Arabidopsis thaliana SAT32 Interferon-related developmental regulator family protein / IFRD protein family

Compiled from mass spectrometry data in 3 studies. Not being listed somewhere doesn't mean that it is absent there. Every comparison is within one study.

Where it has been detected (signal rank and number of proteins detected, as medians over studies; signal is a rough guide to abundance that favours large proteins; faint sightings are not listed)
whole plant: no. 4700 of 10000 (1 study)
seed: no. 4800 of 7800 (1 study)

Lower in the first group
seeds of Arabidopsis thaliana accession Cvi-0; imbibed (48 h) vs after-ripened seeds, monosomal fraction: 5.5-fold (n=3)